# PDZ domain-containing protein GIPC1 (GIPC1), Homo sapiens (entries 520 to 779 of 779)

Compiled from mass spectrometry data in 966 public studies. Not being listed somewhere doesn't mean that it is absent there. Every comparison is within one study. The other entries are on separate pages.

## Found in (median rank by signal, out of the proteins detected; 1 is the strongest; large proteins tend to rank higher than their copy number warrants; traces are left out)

- pancreatic islets — no. 3800 of 6900 (1 study)
- Mast97 cells — no. 4300 of 8700 (1 study)
- jejunal enterocytes — no. 3600 of 6200 (1 study)
- medulloblastoma tumor — no. 4200 of 8300 (1 study)
- Ishikawa cells — no. 3400 of 5400 (2 studies, 2100 to 4700)
- HFFF2 cells (Homo sapiens with Human betaherpesvirus 5) — no. 3800 of 6800 (1 study)
- thoracic aorta — no. 3900 of 6800 (1 study)
- patient-derived tumoroids — no. 3900 of 6600 (1 study)
- HMy2.C1R cells — no. 4200 of 7700 (1 study)
- astrocytes (Homo sapiens with Severe acute respiratory syndrome coronavirus 2) — no. 3600 of 5600 (1 study)
- LGG275 astrocytoma cells — no. 3500 of 5300 (1 study)
- Ewing sarcoma xenograft tumors (Homo sapiens with Mus musculus) — no. 3600 of 5600 (1 study)
- brain organoids (Homo sapiens with Oropouche virus) — no. 3500 of 5200 (1 study)
- T-ALL cells — no. 4200 of 7500 (1 study)
- myocardium — no. 3800 of 6000 (1 study)
- cardiac organoids — no. 3900 of 6600 (1 study)
- medulloblastoma — no. 4300 of 7700 (2 studies, 4100 to 4400)
- HFFF-TERT fibroblasts (Homo sapiens with Human betaherpesvirus 5) — no. 4300 of 7800 (1 study)
- dentate gyrus — no. 3400 of 4900 (1 study)
- monocyte-derived macrophages — no. 3700 of 5800 (2 studies, 3500 to 3900)
- valve interstitial cells — no. 4200 of 7600 (1 study)
- iPSC-derived midbrain dopaminergic neurons — no. 4000 of 6800 (2 studies, 3800 to 4200)
- jejunal mucosa — no. 3900 of 6400 (1 study)
- liver spheroids — no. 3800 of 5900 (1 study)
- astrocytes (Homo sapiens with Human immunodeficiency virus 1 with Severe acute respiratory syndrome coronavirus 2) — no. 3700 of 5600 (1 study)
- OV231 cells — no. 4200 of 7200 (1 study)
- SET-2 cells — no. 3800 of 5900 (1 study)
- THP-1 cells — no. 3900 of 6200 (1 study)
- AMO-1 cells — no. 3600 of 5300 (1 study)
- OPM-2 cells — no. 4500 of 8100 (1 study)
- interventricular septum — no. 3700 of 5400 (1 study)
- kidney cortex — no. 4000 of 6200 (1 study)
- MV4-11 cells — no. 4400 of 7700 (2 studies, 4200 to 4700)
- breast — no. 4200 of 6600 (2 studies, 3600 to 4800)
- MOLT-4 cells — no. 4100 of 6100 (1 study)
- synovial membrane — no. 4400 of 7000 (1 study)
- SKM-1 cells — no. 4100 of 6000 (1 study)
- MM6 cells — no. 4100 of 5900 (1 study)
- D283 Med cells — no. 5200 of 9600 (1 study)
- KCNR cells — no. 5000 of 8700 (1 study)
- KG-1 cells — no. 4200 of 6000 (1 study)
- CD4+ T cells — no. 4800 of 7700 (2 studies, 4700 to 4800)
- RC-K8 cells — no. 4800 of 7800 (1 study)
- hESC-derived organoids — no. 4600 of 7200 (1 study)
- metastatic pancreatic ductal adenocarcinoma tumor — no. 4600 of 7000 (1 study)
- embryoid bodies — no. 5000 of 7200 (1 study)
- mobilized peripheral blood CD34+ cells — no. 5700 of 8300 (1 study)

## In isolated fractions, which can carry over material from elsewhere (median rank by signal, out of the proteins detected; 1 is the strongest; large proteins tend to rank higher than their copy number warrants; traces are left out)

- MCF10A cells, extracellular vesicles — no. 170 of 2100 (1 study)
- trophectoderm stem cells, extracellular vesicles — no. 320 of 2300 (1 study)
- MDA-MB-231 cells, extracellular vesicles — no. 300 of 1900 (3 studies, 36 to 500)
- PC-3 cells, extracellular vesicles — no. 230 of 1000 (1 study)
- ARPE-19 cells, extracellular vesicles — no. 320 of 1700 (1 study)
- IMR-90 cells, soluble fraction — no. 710 of 7100 (1 study)
- SW480 cells, extracellular vesicles — no. 390 of 2000 (1 study)
- BxPC-3 cells, extracellular vesicles (Homo sapiens with Rattus norvegicus) — no. 270 of 960 (1 study)
- COLO 205 cells, extracellular vesicles — no. 400 of 2100 (1 study)
- SK-OV-3 cells, extracellular vesicles — no. 320 of 1200 (1 study)
- cardiac progenitor cells, extracellular vesicles — no. 310 of 1100 (2 studies, 230 to 390)
- BEAS-2B cells, nucleus — no. 610 of 3600 (1 study)
- DOK cells, migrasomes — no. 520 of 2300 (1 study)
- urine, extracellular vesicles — no. 440 of 1500 (1 study)
- NBL-S cells, plasma membrane — no. 800 of 4800 (1 study)
- nasal epithelial cells, mucus — no. 740 of 4000 (1 study)
- HEK293T cells, extracellular vesicles — no. 760 of 4200 (1 study)
- Caco-2 cells, extracellular vesicles — no. 490 of 1700 (1 study)
- bronchial epithelial cells, mucus — no. 760 of 4000 (1 study)
- foreskin fibroblasts, nucleus — no. 830 of 4500 (1 study)
- NLF cells, plasma membrane — no. 850 of 4300 (1 study)
- iPSC-derived astrocytes, extracellular vesicles — no. 820 of 3600 (1 study)
- HT-29 cells, extracellular vesicles — no. 680 of 2300 (1 study)
- HEK293T cells, lysosomes — no. 730 of 2600 (1 study)
- PANC-1 cells, extracellular vesicles — no. 720 of 2500 (1 study)
- MDA-MB-231 cells, cytosol — no. 950 of 4200 (1 study)
- ascites, extracellular vesicles — no. 820 of 2900 (1 study)
- amniotic fluid, extracellular vesicles — no. 970 of 4100 (2 studies, 530 to 1400)
- LAPC-4 cells, extracellular vesicles — no. 1100 of 5600 (1 study)
- MCF7 cells, extracellular vesicles — no. 790 of 2600 (1 study)
- HEK293F cells, cytosol — no. 860 of 2900 (1 study)
- BEAS-2B cells, cytoplasm — no. 1000 of 3800 (1 study)
- 16HBE14o- cells, microvesicles — no. 1000 of 3800 (1 study)
- HCT116 cells, membranes — no. 1100 of 3800 (1 study)
- iPSC-derived astrocytes, extracellular vesicles (Homo sapiens with JC polyomavirus) — no. 1000 of 3600 (1 study)
- SK-N-BE(2)-C cells, plasma membrane — no. 1200 of 4900 (1 study)
- HEK293 cells, mitochondria — no. 1500 of 7000 (2 studies, 970 to 2000)
- NGP cells, plasma membrane — no. 1400 of 5500 (1 study)
- IMR-90 cells, insoluble fraction — no. 2100 of 7300 (1 study)
- glioblastoma cells, mitochondria-associated membranes — no. 2200 of 7500 (1 study)

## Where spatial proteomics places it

- cytoplasm — MRC-5 cells, fibroblasts
- cytosol — U2OS cells, HEK293 cells, SGBS adipocytes, SGBS preadipocytes

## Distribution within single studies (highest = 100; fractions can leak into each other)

- hCMEC/D3 cells plasma membrane 100, hCMEC/D3 cells crude membranes 78, HBMEC/ciB cells plasma membrane 70, HBMEC/ciB cells crude membranes 48
- HCC1937 cells 100, MDA-MB-468 cells 92, SUM185PE cells 72, HCC2157 cells 64, down to BT-549 cells 49
- hepatic stellate cells 100, liver sinusoidal endothelial cells 58, hepatocytes 8, Kupffer cells 8
- foreskin fibroblasts 100, induced pluripotent stem cells 40, embryoid bodies 39
- RKO cells 100, HT-29 cells 61, induced pluripotent stem cells 54
- KG-1a cells 100, HEL92.1.7 cells 96, UT-7 cells 81, OCI-AML3 cells 68, down to OCI-AML2 cells 18
- G-361 cells 100, SH-4 cells 75, SK-MEL-1 cells 71, SK-MEL-3 cells 60, down to A375 cells 34
- MOLT-16 cells 100, A3 cells 99, MOLT-17 cells 92, BE-13 cells 87, down to 380 cells 33
- fractions of trophectoderm stem cells: extracellular vesicles 100, whole 11, nanovesicles 9
- CAL-33 cells 100, HEK293T cells 47, SK-N-AS cells 31, Jurkat cells 28
- RPE1 cells 100, U2OS cells 52, HEK293T cells 43, HCT116 cells 37
- PH5CH hepatocytes 100, SNU-182 cells 97, Hep3B cells 73, SNU-387 cells 61, down to HepG2 cells 18
- MCF7 cells 100, A431 cells 95, SK-MEL-2 cells 92, SK-MEL-147 cells 74, down to Jurkat cells 21
- Panc 10.05 cells 100, MIA PaCa-2 cells 43, AsPC-1 cells 30, SW1990 cells 26, down to HPAC cells 16
- PH5CH cells 100, SNU-182 cells 97, PH5CM-LTb1 cells 86, PH5CH-LTm cells 75, down to HepG2 cells 19
- NCI-H1975 cells culture medium 100, NCI-H1437 cells culture medium 84, NCI-H23 cells culture medium 49
- GIN8 cells membranes 100, GIN31 cells membranes 74, astrocytes membranes 44, GIN28 cells membranes 33
- SK-OV-3 cells 100, OVSAHO cells 90, IGROV1 cells 84, CaOV3 cells 76, down to A2780 cells 43
- fractions of DiFi cells: extracellular vesicles 100, heavy extracellular vesicles 6
- K562 cells 100, MOLM-16 cells 90, NOMO-1 cells 37
- MDA-MB-231 cells 100, BT-549 cells 40, MCF10A cells 36
- fractions of MDA-MB-231 cells: small extracellular vesicles 100, motile vesicles 99, blebbisomes 72, large extracellular vesicles 46

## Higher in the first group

- dexamethasone (1 µM, 48 h) vs untreated [human A549 lung adenocarcinoma cells]: 1.7x (n=4)
- osteogenic induction for 14 days vs growth medium (day 0), mock control cells [human ASC/TERT1 adipose-derived mesenchymal stem cells carrying an empty vector]: 1.6x (n=3)
- osteogenic induction for 14 days vs growth medium (day 0), control shRNA cells [human ASC/TERT1 adipose-derived mesenchymal stem cells carrying a control shRNA vector]: 1.7x (n=3)
- triple-negative breast tumor vs matched adjacent non-tumor tissue [surgically resected breast tissue from patients with triple-negative breast cancer]: 1.7x (n=9)
- SARS-CoV-2 infection (24 h) vs mock [human Calu-3 cells]: 1.3x (n=3)
- toxic epidermal necrolysis vs healthy skin [pan-cytokeratin-positive keratinocytes laser-microdissected from FFPE skin biopsies of people]: 1.8x (n=5)
- invasive carcinoma vs FOXJ1-negative epithelium [laser-microdissected epithelial cells from human fallopian tube lesions and high-grade serous carcinoma]: 1.7x (n=6)
- 5 µM DDI199 (48 h) vs untreated [patient-derived GNS166 glioma stem cells]: 3.1x (n=3)
- heat shock vs control [crude chromatin fraction of human HEK293 cells]: 3.4x (n=3)
- heat shock followed by recovery vs control [crude chromatin fraction of human HEK293 cells]: 3x (n=3)
- Httex1 72Q-GFP vs GFP alone [urea-soluble insoluble fraction of human HEK293 cells transfected with huntingtin exon 1 constructs]: 2.8x (n=3)
- serum-free substitute vs fetal bovine serum at seeding, 1 week culture [3D spheroids of primary human hepatocytes]: 1.7x (n=4)
- serum-free substitute vs fetal bovine serum at seeding, 2 weeks culture [3D spheroids of primary human hepatocytes]: 1.7x (n=4)
- pro-fibrotic conditions (no bFGF, higher seeding density) vs control (bFGF) [decellularized extracellular matrix deposited by iPSC-derived cardiac fibroblasts]: 2.1x (n=3)
- day 60 vs day 5 of maturation, cTnC D65A mutant [human iPSC-derived cardiomyocytes]: 2x (n=3)
- day 17 of differentiation vs day 0 [human induced pluripotent stem cells differentiated into keratinocytes in culture]: 2.7x (n=5)
- day 5 vs day 3 of doxycycline-induced NGN3 differentiation [human NGN3-inducible iPSC-derived neurons (NGN3m line) differentiated in culture]: quantified only in Day 5 (n=3)
- day 4 of differentiation vs day 0 iPSCs [human Ff-I01 iPSCs differentiated into hepatocyte-like cells in 2D culture]: 1.4x (n=2)
- day 21 of differentiation vs day 0 iPSCs [human Ff-I01 iPSCs differentiated into hepatocyte-like cells in 2D culture]: 1.5x (n=3)
- hepatocellular carcinoma tumor vs adjacent non-tumor tissue [liver tissue from patients with hepatocellular carcinoma]: 2.4x (n=124)
- FGF2 (24 h) vs control [human MCF-7 breast cancer cells]: 1.7x (n=3)
- FGF4 (24 h) vs control [human MCF-7 breast cancer cells]: 1.8x (n=3)
- palbociclib (7 days) vs DMSO, in serum-containing medium [human MDA-MB-231 breast cancer cells]: 1.4x (n=2)
- palbociclib (7 days) vs DMSO, serum-free medium for the last 24 h [human MDA-MB-231 breast cancer cells]: 1.3x (n=3)
- MDA-MB-231 triple-negative breast cancer cells vs non-tumorigenic MCF-10A cells [human MDA-MB-231 breast cancer cells vs human MCF-10A breast epithelial cells]: 2.8x (n=9)
- pomalidomide (24 h) vs DMSO [human MM.1S multiple myeloma cells]: 1.4x (n=2)
- YKL-06-102 (24 h) vs DMSO [human MM.1S multiple myeloma cells]: 1.4x (n=2)
- ONECUT2 induction with doxycycline vs uninduced [human NCI-H510 small cell lung cancer cells with doxycycline-inducible ONECUT2]: 1.6x (n=4)
- pancreatic ductal adenocarcinoma vs normal [formalin-fixed paraffin-embedded pancreas tissue from people]: quantified only in ductal adenocarcinoma (n=9)
- day 59 duct-like organoids vs day 13 pancreatic progenitors [pancreatic cells differentiated in vitro from human embryonic stem cell line HUES8]: 1.4x (n=3)
- 48 h after enzymatic dissociation vs undissociated monolayer [human induced pluripotent stem cell-derived retinal pigment epithelium monolayers]: 1.5x (n=3)
- palbociclib alone (enlarged) vs palbociclib plus Torin1 for 6 days [human RPE1 cells arrested in G1 with palbociclib]: 1.3x (n=3)
- enlarged cells vs contact-inhibited cells, both in palbociclib for 6 days [human RPE1 cells arrested in G1 with palbociclib]: 1.3x (n=3)
- U266 EVs vs MM.1s EVs [extracellular vesicles from human U266 multiple myeloma cells vs extracellular vesicles from human MM.1s multiple myeloma cells]: quantified only in U266 EVs (n=3)
- H2O2 (20 min) vs untreated [chromatin fraction of human U2OS cells]: 1.6x (n=4)
- H2O2 (60 min) vs untreated [chromatin fraction of human U2OS cells]: 2x (n=4)
- 1 nM R1881 for 14 h vs DMSO [human VCaP prostate cancer cells after 2 days in hormone-deprived medium]: 1.8x (n=3)
- 1 nM R1881 for 28 h vs DMSO [human VCaP prostate cancer cells after 2 days in hormone-deprived medium]: 2x (n=3)
- reconditioning with whole blood vs decellularized [tissue-engineered human veins]: 1.4x (n=15)
- aging vs control [human WI-38 fibroblast cells]: 1.3x

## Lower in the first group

- 22Rv1 prostate cancer cells vs benign RWPE-1 cells, both in MEM [human 22Rv1 prostate cancer cells vs human RWPE-1 benign prostate epithelial cells]: 3.3x (n=3)
- dBET6-resistant vs parental [human A1847 ovarian cancer cells]: 2.7x (n=4)
- thalidomide-degrader-resistant vs parental [human A1847 ovarian cancer cells]: 2.8x (n=4)
- influenza A virus infection (18 h) vs mock [human A549 cells]: 1.5x (n=3)
- PRDX6 knockdown vs control siRNA [human A549 lung carcinoma cells]: 1.7x (n=3)
- 100 µM paraquat (24 h) vs untreated [primary human brain microvascular endothelial cells expanded in culture]: 1.6x (n=3)
- RS-35d (20 µM, 24 h) vs DMSO vehicle [human BxPC-3 pancreatic ductal adenocarcinoma cells]: 1.5x (n=3)
- inflamed Crohn's disease vs non-IBD control [colon mucosa from surgical resections of humans]: 2.7x (n=8)
- colorectal adenocarcinoma vs matched benign colonic mucosa [colorectal adenocarcinoma tissue of colorectal cancer patients vs colonic mucosa of colorectal cancer patients]: 2.1x (n=15)
- rosiglitazone vs solvent control [adipocytes differentiated in culture from stromal vascular fraction cells of human subcutaneous adipose tissue]: 1.6x (n=7)
- Barrett's esophagus vs normal esophagus [esophageal biopsies from humans]: 3.5x (n=5)
- neoplastic parenchyma vs histologically healthy acinar parenchyma [microdissected parenchymal regions of pancreas from pancreatic ductal adenocarcinoma patients]: 1.7x (n=9)
- CSC-enriched spheroids in serum-free 3D culture vs adherent parental cells in serum-containing medium [human HCT116 colorectal cancer cells]: 2.2x (n=3)
- cysteine-free medium vs complete medium (24 h) [human HEK293T cells]: 1.5x (n=4)
- day 1 vs day 0 of neuronal differentiation [H9 human embryonic stem cells differentiating into induced neurons by NGN2 induction]: 1.4x (n=2)
- day 2 vs day 0 of neuronal differentiation [H9 human embryonic stem cells differentiating into induced neurons by NGN2 induction]: 1.4x (n=2)
- day 4 vs day 0 of neuronal differentiation [H9 human embryonic stem cells differentiating into induced neurons by NGN2 induction]: 1.7x (n=2)
- day 6 vs day 0 of neuronal differentiation [H9 human embryonic stem cells differentiating into induced neurons by NGN2 induction]: 1.7x (n=2)
- day 12 vs day 0 of neuronal differentiation [H9 human embryonic stem cells differentiating into induced neurons by NGN2 induction]: 1.5x (n=2)
- iPSC 201B7 vs parental dermal fibroblasts [human induced pluripotent stem cells 201B7 vs human dermal fibroblasts HDF1388 in culture]: 2.3x (n=3)
- JC polyomavirus infection (day 14) vs mock infection [small extracellular vesicles from the supernatant of human iPSC-derived astrocytes]: 2.2x (n=4)
- JC polyomavirus infection (day 21) vs mock infection [small extracellular vesicles from the supernatant of human iPSC-derived astrocytes]: 2.6x (n=4)
- JC polyomavirus infection (day 28) vs mock infection [small extracellular vesicles from the supernatant of human iPSC-derived astrocytes]: 2.8x (n=4)
- day 3 of neuronal differentiation vs undifferentiated iPSCs [human KOLF2.1J iPSCs differentiated into neurons in culture]: 1.5x (n=5)
- day 7 of neuronal differentiation vs undifferentiated iPSCs [human KOLF2.1J iPSCs differentiated into neurons in culture]: 1.8x (n=5)
- day 10 of neuronal differentiation vs undifferentiated iPSCs [human KOLF2.1J iPSCs differentiated into neurons in culture]: 1.5x (n=5)
- day 14 of neuronal differentiation vs undifferentiated iPSCs [human KOLF2.1J iPSCs differentiated into neurons in culture]: 1.7x (n=5); this study has 2 more such comparisons
- differentiation day 4 (96 h) vs proliferating myoblasts (day -1) [immortalized human KM155C25 skeletal muscle satellite cells]: 1.3x (n=3)
- LNCaP prostate cancer cells vs benign RWPE-1 cells, both in MEM [human LNCaP prostate cancer cells vs human RWPE-1 benign prostate epithelial cells]: 3x (n=3)
- FT709 (10 µM, 24 h) vs DMSO [human MiaPaCa-2 pancreatic cancer cells]: 1.7x (n=6)
- KSFM vs MEM culture medium in RWPE-1 cells [human RWPE-1 benign prostate epithelial cells]: 2.6x (n=3)
- rosiglitazone vs DMSO (4 days) [in vitro differentiated human SGBS adipocytes]: 1.6x (n=4)
- 10 µM TBBPS vs DMSO (4 days) [in vitro differentiated human SGBS adipocytes]: 1.7x (n=4)
- rosiglitazone vs DMSO (8 days) [in vitro differentiated human SGBS adipocytes]: 1.6x (n=3)
- 10 µM TBBPS vs DMSO (8 days) [in vitro differentiated human SGBS adipocytes]: 1.6x (n=4)
- differentiated vs undifferentiated, wild type [human SH-SY5Y neuroblastoma cells]: 1.8x (n=3)
- SW620 vs SW480 cells [human SW620 colorectal adenocarcinoma cells vs human SW480 colorectal adenocarcinoma cells]: 1.3x (n=3)
- Semliki Forest virus infection vs mock [human THP-1 cells]: 1.6x (n=4)
- MVA infection (12 h) vs mock-infected (12 h) [PMA-differentiated human THP-1 macrophages]: 1.5x (n=2)
- MVA infection with cytosine arabinoside (12 h) vs mock-infected (12 h) [PMA-differentiated human THP-1 macrophages]: 1.5x (n=2)
- heat-inactivated MVA (12 h) vs mock-infected (12 h) [PMA-differentiated human THP-1 macrophages]: 1.3x (n=2)
- CPSF6 knockdown vs non-silencing control, both at 39 °C [human U-2 OS osteosarcoma cells]: 1.7x (n=4)

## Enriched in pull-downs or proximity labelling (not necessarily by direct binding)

- Kir2.1 wild-type BioID vs transmembrane control BioID [BirA*-FLAG bait BioID streptavidin pull-downs from human Flp-In T-REx 293 cells]: 3.4x (n=3)
- EHMT2-BirA*Flag pull-down vs BirA*Flag alone [streptavidin pull-downs from human HEK293 cells]: 8.8x (n=3)
- anti-TBX5 pull-down vs control [anti-TBX5 pull-downs from nuclear extracts of human iPSC-derived cardiac progenitors]: 15x (n=3)
- biotinylated TNF pulldown vs unlabeled TNF control [TNF receptor complexes pulled down with TNF from human melanoma cells]: 4.6x (n=3)

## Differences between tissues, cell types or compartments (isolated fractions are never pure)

- primary adipocytes vs stromal vascular fraction [Homo sapiens]: 2.9x higher (n=7)
- P1 subpopulation vs unfractionated bulk sEVs [Homo sapiens cardiac progenitor cells extracellular vesicles]: 2.5x higher (n=4)
- P1 vs P2 subpopulation [small extracellular vesicles from human cardiac progenitor cell cultures, SEC-separated]: 3x higher (n=4)
- nucleus vs cytosol, resting cells [Homo sapiens CD4+ T cells]: 2.9x lower (n=3)
- membrane/organelle fraction vs cytosol, resting cells [Homo sapiens CD4+ T cells]: 2.2x lower (n=3)
- exomeres vs extracellular vesicle pellet, 2D culture [conditioned medium of human DiFi colorectal cancer cells]: quantified only in EV pellet 2D (n=3)
- supermeres vs extracellular vesicle pellet, 2D culture [conditioned medium of human DiFi colorectal cancer cells]: quantified only in EV pellet 2D (n=3)
- heavy EVs vs small EVs [conditioned medium of human DiFi colorectal cancer cells grown in a 3D hollow-fiber bioreactor]: 4.9x lower (n=4)
- non-vesicular fraction vs small EVs [conditioned medium of human DiFi colorectal cancer cells grown in a 3D hollow-fiber bioreactor]: quantified only in Small EVs (n=4)
- epithelium overlying fibroblastic foci vs IPF alveoli [laser-capture microdissected formalin-fixed lung tissue from humans]: 3x higher (n=11)
- fibroblasts vs iPSCs [Homo sapiens]: 2.5x higher (n=3)
- foreskin fibroblasts vs H9 embryonic stem cells [Homo sapiens]: 1.3x higher (n=3)
- foreskin fibroblasts vs HS980 embryonic stem cells [Homo sapiens]: 1.3x higher (n=3)
- nuclear vs cytoplasmic fraction, mock-infected [Homo sapiens foreskin fibroblasts]: 4x higher (n=3)
- HCT116 vs HCT15 cells, both with BSA vehicle [Homo sapiens]: 1.5x higher (n=6)
- nuclear fraction vs cytoplasmic fraction [Homo sapiens HEK293F cells]: 1.6x lower (n=4)
- hepatic stellate cells vs hepatocytes [Homo sapiens]: 13x higher (n=3)
- HepG2 cells vs PH5CH hepatocytes [Homo sapiens]: 5.4x lower (n=3)
- HLE cells vs PH5CH hepatocytes [Homo sapiens]: 2.2x lower (n=3)
- hiPS cells vs HEK293 cells, both carrying inducible KRAB-dCas9 [Homo sapiens]: 2.4x lower (n=3)
- KURAMOCHI vs OVSAHO cells [Homo sapiens]: 1.6x lower (n=6)
- liver sinusoidal endothelial cells vs hepatocytes [Homo sapiens]: 7.3x higher (n=3)
- MCF-7 vs HEK293 cells [Homo sapiens]: 1.6x higher (n=3)
- nucleus vs whole cell input [human neural stem cells]: 1.6x higher (n=4)
- nucleus vs cytosol [human neural stem cells]: 1.6x higher (n=4)
- PC3 vs 22RV1 cells, both vehicle controls in full medium [Homo sapiens]: 5.7x higher (n=2)
- RKO cells vs iPSCs [Homo sapiens]: 1.9x higher (n=3)
- small extracellular vesicles vs cell lysate [human SW620 colorectal cancer cells]: 12x higher (n=3)
- large extracellular vesicles vs cell lysate [human SW620 colorectal cancer cells]: 12x higher (n=3)
- small membrane-bound remnants vs cell lysate [human SW620 colorectal cancer cells]: 5.9x higher (n=3)
- extracellular vesicles vs whole cell lysate [Homo sapiens trophectoderm stem cells]: 9.8x higher (n=6)

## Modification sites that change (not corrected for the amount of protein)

- K80 ubiquitination (GlyGly-Lys) (O14908): SARS-CoV-2 infection (24 h) vs mock [human A549-ACE2 cells]: 2.5x lower (n=4)
- S222 phosphorylation (O14908): 10% serum (10 min) vs untreated [human BT-474 cells]: 2.9x lower (n=4)
- S222 phosphorylation (O14908): 10% serum (10 min) vs untreated [human cardiac myocytes (HCM) in culture]: 2.6x lower (n=4)
- S222 phosphorylation (O14908): 10% serum (10 min) vs untreated [human ML-1 cells]: 2x lower (n=4)
- S225 phosphorylation (O14908): 30 min anti-IgM stimulation vs unstimulated, both with DMSO solvent [human BL-2 Burkitt lymphoma cells]: 2x higher (n=2)
- S225 phosphorylation (O14908): 10% serum (10 min) vs untreated [human DLD-1 cells]: 1.9x higher (n=4)
- S225 phosphorylation (O14908): 10% serum (10 min) vs untreated [human HaCaT cells]: 20x higher (n=4)
- S225 phosphorylation (O14908): USP7 inhibitor (2 h) vs untreated [human retinal pigment epithelial cells]: 1.4x higher (n=3)
- S225 phosphorylation (O14908): USP7 inhibitor (4 h) vs untreated [human retinal pigment epithelial cells]: 1.3x higher (n=2)
- S225 phosphorylation (O14908): okadaic acid vs untreated [human retinal pigment epithelial cells]: 1.9x higher (n=3)
- S232 phosphorylation (O14908): 10% serum (10 min) vs untreated [human cardiac myocytes (HCM) in culture]: 1.9x higher (n=4)
- S232 phosphorylation (O14908): MRTX1257 (24 h) vs DMSO [human NCI-H358 lung cancer cells]: 1.3x lower (n=4)
- S232 phosphorylation (O14908): 10% serum (10 min) vs untreated [human ML-1 cells]: 1.7x higher (n=4)
- S232 phosphorylation (O14908): vvDD-IL2 vaccinia virus infection vs mock [human PANC-1 pancreatic carcinoma cells]: 1.4x higher (n=4)
- S232 phosphorylation (O14908): okadaic acid vs untreated [human retinal pigment epithelial cells]: 1.6x higher (n=3)
- S232 phosphorylation (O14908): DYRK1B-SFB overexpression (doxycycline, 36 h) vs DYRK1B control line [human RPE1 epithelial cells]: 3.4x higher (n=2)
- S232 phosphorylation (O14908): differentiated adipocytes (solvent) vs preadipocytes [differentiated human SGBS adipocytes at day 12 vs human SGBS preadipocytes]: 23x lower (n=4)
- S232 phosphorylation (O14908): LB-100 (4 µM, 12 h) vs untreated [human SW-480 colorectal adenocarcinoma cells]: 2.1x higher (n=4)
- S247 phosphorylation (O14908): 10% serum (10 min) vs untreated [human cardiac myocytes (HCM) in culture]: 2.1x higher (n=4)
- S247 phosphorylation (O14908): vvDD-IL2 vaccinia virus infection vs mock [human PANC-1 pancreatic carcinoma cells]: 1.5x higher (n=4)
- S258 phosphorylation (O14908): okadaic acid vs untreated [human retinal pigment epithelial cells]: 3.4x higher (n=3)
- S68 phosphorylation (O14908): 18 nM carfilzomib (24 h) vs DMSO [human MM.1S multiple myeloma cells]: 15x higher (n=3)
- T104 phosphorylation (O14908): long-term estrogen-deprived (LTED) vs parental, both serum-starved and unstimulated [human MCF7 breast cancer cells]: 7.3x higher (n=3)
- T238 phosphorylation (O14908): 10% serum (10 min) vs untreated [human HaCaT cells]: 2.1x higher (n=4)
- T238 phosphorylation (O14908): Salmonella infection (30 min) vs uninfected [human HCT116 cells]: 3.2x lower (n=3)
- T238 phosphorylation (O14908): Salmonella infection (2 h) vs uninfected [human HCT116 cells]: 1.9x lower (n=3)
- T238 phosphorylation (O14908): Salmonella infection for 2 h vs 30 min [human HCT116 cells]: 1.7x higher (n=3)
- T238 phosphorylation (O14908): DYRK1B-SFB overexpression (doxycycline, 36 h) vs DYRK1B control line [human RPE1 epithelial cells]: 1.8x higher (n=2)
- T242 phosphorylation (O14908): 10% serum (10 min) vs untreated [human HaCaT cells]: 2.1x higher (n=4)
- T242 phosphorylation (O14908): Salmonella infection (30 min) vs uninfected [human HCT116 cells]: 2.3x lower (n=3)
- T242 phosphorylation (O14908): Salmonella infection (2 h) vs uninfected [human HCT116 cells]: 1.9x lower (n=3)
- T252 phosphorylation (O14908): 10% serum (10 min) vs untreated [human ML-1 cells]: 2.7x higher (n=4)